== H671_4g12054 (Acetyltransferase component of pyruvate dehydrogenase complex), Cricetulus griseus ==

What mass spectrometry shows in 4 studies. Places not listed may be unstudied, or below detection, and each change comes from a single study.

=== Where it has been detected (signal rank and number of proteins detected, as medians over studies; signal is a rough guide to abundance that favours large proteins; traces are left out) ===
- V79 cells	no. 550 of 2200 (1 study)
- CHO cells	no. 420 of 1100 (1 study)
- CHO-K1 cells	no. 430 of 670 (1 study)

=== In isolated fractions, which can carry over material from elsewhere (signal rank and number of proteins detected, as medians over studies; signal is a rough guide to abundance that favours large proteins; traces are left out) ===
- CHO cells, subcellular fractions pooled	no. 190 of 4600 (1 study)